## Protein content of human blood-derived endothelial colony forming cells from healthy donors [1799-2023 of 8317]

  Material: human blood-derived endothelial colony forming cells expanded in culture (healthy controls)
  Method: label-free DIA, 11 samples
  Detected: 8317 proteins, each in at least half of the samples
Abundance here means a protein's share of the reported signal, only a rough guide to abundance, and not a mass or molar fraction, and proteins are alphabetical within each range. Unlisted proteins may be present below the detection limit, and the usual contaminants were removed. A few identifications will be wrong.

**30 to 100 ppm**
  AAR2 [Q9Y312]
  ABHD10 [Q9NUJ1]
  ACTL6A [O96019]
  ADGRL4 [Q9HBW9]
  AKT1 [P31749]
  ALDH1B1 [P30837]
  AMPD2 [Q01433]
  ANGPT2 [O15123]
  ANKFY1 [Q9P2R3]
  AP1G1 [O43747]
  ARL2 [P36404]
  ASL [P04424]
  ATAD3A [Q9NVI7]
  ATP6V0A1 [Q93050]
  ATXN10 [Q9UBB4]
  BCAR1 [P56945]
  BCL2L13 [Q9BXK5]
  CAB39 [Q9Y376]
  CARHSP1 [Q9Y2V2]
  CASP3 [P42574]
  CBR3 [O75828]
  CCAR1 [Q8IX12]
  CD2AP [Q9Y5K6]
  CDC5L [Q99459]
  CDS2 [O95674]
  CERS2 [Q96G23]
  CHCHD2 [Q9Y6H1]
  CHORDC1 [Q9UHD1]
  CIAO2B [Q9Y3D0]
  CIAPIN1 [Q6FI81]
  CISD1 [Q9NZ45]
  CISD2 [Q8N5K1]
  COA3 [Q9Y2R0]
  COL5A1 [P20908]
  COPS5 [Q92905]
  COQ9 [O75208]
  CORO7 [P57737]
  CRIM1 [Q9NZV1]
  CRTAP [O75718]
  CRYL1 [Q9Y2S2]
  CSNK2A1 [P68400]
  CSNK2A2 [P19784]
  DARS2 [Q6PI48]
  DCTPP1 [Q9H773]
  DDX46 [Q7L014]
  DDX6 [P26196]
  DFFA [O00273]
  DHCR7 [Q9UBM7]
  DIAPH1 [O60610]
  DNAJA2 [O60884]
  DNAJC13 [O75165]
  DNPEP [Q9ULA0]
  DOCK4 [Q8N1I0]
  DRAP1 [Q14919]
  DST [Q03001]
  DUSP23 [Q9BVJ7]
  EBP [Q15125]
  ECI1 [P42126]
  EEF1E1 [O43324]
  EIF2B3 [Q9NR50]
  ENOPH1 [Q9UHY7]
  EOGT [Q5NDL2]
  EPB41L5 [Q9HCM4]
  ERBIN [Q96RT1]
  ERLIN2 [O94905]
  FCGRT [P55899]
  FHL1 [Q13642]
  FKBP11 [Q9NYL4]
  FKBP8 [Q14318]
  FNDC3B [Q53EP0]
  FPGS [Q05932]
  FSTL1 [Q12841]
  FYCO1 [Q9BQS8]
  GALNT2 [Q10471]
  GIMAP7 [Q8NHV1]
  GIMAP8 [Q8ND71]
  GIT1 [Q9Y2X7]
  GLRX5 [Q86SX6]
  GM2A [P17900]
  GMDS [O60547]
  GMPR2 [Q9P2T1]
  GNA13 [Q14344]
  GNL3 [Q9BVP2]
  GNPDA1 [P46926]
  GRB2 [P62993]
  GRSF1 [Q12849]
  GTF2H3 [Q13889]
  GTF2I [P78347]
  HDAC2 [Q92769]
  HGS [O14964]
  HSDL2 [Q6YN16]
  HTRA2 [O43464]
  IGF2BP1 [Q9NZI8]
  JAK1 [P23458]
  JAM3 [Q9BX67]
  KIF13B [Q9NQT8]
  KPNA4 [O00629]
  KPNA5/KPNA6/KPNA1 [O15131]
  LARP1 [Q6PKG0]
  LEMD2 [Q8NC56]
  LUZP1 [Q86V48]
  LYPLAL1 [Q5VWZ2]
  MAK16 [Q9BXY0]
  MAP4K4 [O95819]
  MCRIP1 [C9JLW8]
  MESD [Q14696]
  METAP1 [P53582]
  MGST1 [P10620]
  MIEN1 [Q9BRT3]
  MLEC [Q14165]
  MOB4 [Q9Y3A3]
  MRPL10 [Q7Z7H8]
  MRPL11 [Q9Y3B7]
  MRPS16 [Q9Y3D3]
  MRPS28 [Q9Y2Q9]
  MTOR [P42345]
  MYBBP1A [Q9BQG0]
  MYO5A [Q9Y4I1]
  NAGA [P17050]
  NCBP1 [Q09161]
  NDRG3 [Q9UGV2]
  NDRG4 [Q9ULP0]
  NDUFA12 [Q9UI09]
  NDUFAF2 [Q8N183]
  NDUFB6 [O95139]
  NDUFC2 [O95298]
  NDUFS2 [O75306]
  NDUFS6 [O75380]
  NFATC3 [Q12968]
  NID2 [Q14112]
  NMT1 [P30419]
  NOMO1/NOMO2 [Q15155]
  NRAS/HRAS/KRAS [P01111]
  NSDHL [Q15738]
  NSUN2 [Q08J23]
  NUB1 [Q9Y5A7]
  NUBP1 [P53384]
  NUDT4B/NUDT4 [A0A024RBG1]
  NUP205 [Q92621]
  NUP98 [P52948]
  OSGEP [Q9NPF4]
  OVCA2 [Q8WZ82]
  OXSR1 [O95747]
  P3H1 [Q32P28]
  PAIP1 [Q9H074]
  PALM [O75781]
  PAWR [Q96IZ0]
  PBDC1 [Q9BVG4]
  PEX14 [O75381]
  PEX19 [P40855]
  PFDN4 [Q9NQP4]
  PGM1 [P36871]
  PGM2L1 [Q6PCE3]
  PGP [A6NDG6]
  PICALM [Q13492]
  PLAT [P00750]
  PNPLA6 [Q8IY17]
  PPIE [Q9UNP9]
  PPIF [P30405]
  PPIH [O43447]
  PPP1R8 [Q12972]
  PRKAA1 [Q13131]
  PRKAR2B [P31323]
  PRPF40A [O75400]
  PRRC1 [Q96M27]
  PRSS23 [O95084]
  PTPRK [Q15262]
  PTX3 [P26022]
  QDPR [P09417]
  QSOX1 [O00391]
  RAB21 [Q9UL25]
  RAB5B [P61020]
  RABGGTA [Q92696]
  RANBP2 [P49792]
  RBM4 [Q9BWF3]
  RELA [Q04206]
  RP2 [O75695]
  RPA3 [P35244]
  SAFB2 [Q14151]
  SEC16A [O15027]
  SELENOM [Q8WWX9]
  SEPTIN10 [Q9P0V9]
  SF3B4 [Q15427]
  SH3PXD2B [A1X283]
  SKIC8 [Q9GZS3]
  SLC12A2 [P55011]
  SLIRP [Q9GZT3]
  SMDT1 [Q9H4I9]
  SNRNP48 [Q6IEG0]
  SNRPF [P62306]
  SNW1 [Q13573]
  SOS1 [Q07889]
  STAT3 [P40763]
  STAU1 [O95793]
  STRN [O43815]
  STX4 [Q12846]
  SUCLA2 [Q9P2R7]
  SUPT5H [O00267]
  SYNGR2 [O43760]
  THOC1 [Q96FV9]
  THYN1 [Q9P016]
  TIE1 [P35590]
  TIMM44 [O43615]
  TMED1 [Q13445]
  TMEM205 [Q6UW68]
  TMX3 [Q96JJ7]
  TOMM6 [Q96B49]
  TOP2B [Q02880]
  TOR1AIP2 [Q8NFQ8]
  TRIM47 [Q96LD4]
  TRIO [O75962]
  TRIOBP [Q9H2D6]
  TSG101 [Q99816]
  UBFD1 [O14562]
  UBQLN1 [Q9UMX0]
  UBXN7 [O94888]
  UCHL5 [Q9Y5K5]
  UQCR10 [Q9UDW1]
  USP3 [Q9Y6I4]
  USP9Y/USP9X [O00507]
  UTRN [P46939]
  VPS16 [Q9H269]
  WDR44 [Q5JSH3]
  WDR77 [Q9BQA1]
  XRCC1 [P18887]